Arabidopsis thaliana BGLU23 – Beta-glucosidase 23 [Q9SR37]

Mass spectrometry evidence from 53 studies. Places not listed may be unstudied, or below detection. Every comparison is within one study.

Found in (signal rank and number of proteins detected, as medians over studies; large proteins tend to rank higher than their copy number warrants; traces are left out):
root [rank 4 of 4800 (7 studies, 1 to 55)]
seedling [rank 46 of 3800 (20 studies, middle half 14 to 110)]
shoot [rank 80 of 4400 (5 studies, 26 to 470)]
seedling (Arabidopsis thaliana with Actinacidiphila bryophytorum) [rank 120 of 2400 (1 study)]
whole plant [rank 190 of 4800 (4 studies, 49 to 360)]
seedling (Arabidopsis thaliana with Actinacidiphila cocklensis) [rank 180 of 2400 (1 study)]
rosette [rank 390 of 2500 (5 studies, 200 to 1600)]
leaf [rank 650 of 2600 (4 studies, 12 to 1300)]
seed [rank 1300 of 4600 (2 studies, 650 to 1900)]
phyllosphere (Methylobacterium extorquens with Arabidopsis thaliana) [rank 1100 of 2200 (1 study)]

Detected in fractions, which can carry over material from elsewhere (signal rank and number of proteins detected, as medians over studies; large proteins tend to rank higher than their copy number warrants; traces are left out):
root, plasma membrane [rank 3 of 4800 (1 study)]
hypocotyl, membranes [rank 3 of 910 (1 study)]
hypocotyl, cytosol [rank 10 of 2900 (1 study)]
leaf, membranes [rank 60 of 2600 (1 study)]
cotyledon, soluble fraction [rank 51 of 1800 (1 study)]
shoot, thylakoids [rank 580 of 2600 (1 study)]

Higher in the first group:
deg158 triple mutant vs wild type, normal light, in leaves of 5-week-old Arabidopsis thaliana Col-0 plants: 2.2-fold (n=4)
60 min twilight vs 0 min twilight in wild type, in rosettes of Arabidopsis thaliana Col-0 plants grown in 12 h light/12 h dark: 1.9-fold (n=4)
90 min twilight vs 0 min twilight in wild type, in rosettes of Arabidopsis thaliana Col-0 plants grown in 12 h light/12 h dark: 1.9-fold (n=4)
26 h vs 6 h after imbibition, in seeds of Arabidopsis thaliana Col-0: 17-fold (n=3)
48 h vs 26 h after imbibition, in seeds of Arabidopsis thaliana Col-0: 11-fold (n=3)
72 h vs 48 h after imbibition, in seeds of Arabidopsis thaliana Col-0: 2.3-fold (n=3)
imbibed (48 h) vs after-ripened seeds, monosomal fraction, in seeds of Arabidopsis thaliana accession Col-0: quantified only in Col IM mono (n=3)
snap33-1 mutant vs wild type, in 12-day-old Arabidopsis thaliana seedlings: 1.8-fold (n=3)
lincomycin vs untreated, in Col-0, in 6-day-old Arabidopsis thaliana Col-0 seedlings: 1.8-fold (n=3)
proUBQ10::sfGFP-MfnG (OMY-producing) vs wild type, in shoots of 14-day-old Arabidopsis thaliana seedlings grown on MS Gelzan plates: 5-fold (n=3)
nitrogen starvation vs control with nitrogen, in Arabidopsis thaliana Col-0 plants: 5.1-fold (n=4)
carbon starvation vs control with carbon, in atg5 knockout, in Arabidopsis thaliana plants: 1.9-fold (n=4)
nitrogen starvation vs control with nitrogen, in atg5 knockout, in Arabidopsis thaliana plants: 3.7-fold (n=4)
nitrogen starvation vs control with nitrogen, in atg7 knockout, in Arabidopsis thaliana plants: 2.9-fold (n=4)
nitrogen starvation vs control with nitrogen, in atg8 nine-gene mutant, in Arabidopsis thaliana plants: 3.7-fold (n=4)

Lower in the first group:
cold acclimation vs non-acclimated, in apoplastic cell wall-associated proteins extracted with CaCl2 from rosettes of Arabidopsis thaliana accession Col-0: 2.6-fold (n=4)
lhy cca1 mutant vs wild type, both at 0 min twilight, in rosettes of Arabidopsis thaliana Col-0 plants grown in 12 h light/12 h dark: 1.7-fold (n=3)
Cvi-0 vs Col-0, imbibed seeds, monosomal fraction, in seeds of Arabidopsis thaliana accession Cvi-0 vs seeds of Arabidopsis thaliana accession Col-0: 20-fold (n=3)
Cvi-0 vs Col-0, imbibed seeds, polysomal fraction, in seeds of Arabidopsis thaliana accession Cvi-0 vs seeds of Arabidopsis thaliana accession Col-0: 31-fold (n=3)
rof1 rof2 double mutant vs wild type, both at 22 °C, in rof1 rof2 double mutant Arabidopsis thaliana seedlings vs wild-type Arabidopsis thaliana seedlings: 2.2-fold (n=3)
var1-1 mutant vs wild type, under cold stress at 12 °C, in whole Arabidopsis thaliana plants: 1.7-fold (n=3)

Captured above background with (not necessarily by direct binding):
SCE1-mVenus pull-down vs VAM3-mVenus and SHR-mVenus negative-control pull-downs, in anti-GFP pull-downs from Arabidopsis thaliana root cultures expressing SCE1-mVenus: 9.3-fold (n=3)
GBPL3-TurboID-3HA pull-down vs wild-type control pull-down, in streptavidin pull-downs from biotin-treated 7-day-old Arabidopsis thaliana seedlings: 2.2-fold (n=2)
TurboID-YFP-LTI6b pull-down vs untagged rhm1-1 background, in streptavidin pull-downs from biotin-treated rhm1-1 mutant seedlings expressing TurboID-YFP-LTI6b vs streptavidin pull-downs from biotin-treated rhm1-1 mutant seedlings without TurboID construct: 5.7-fold (n=3)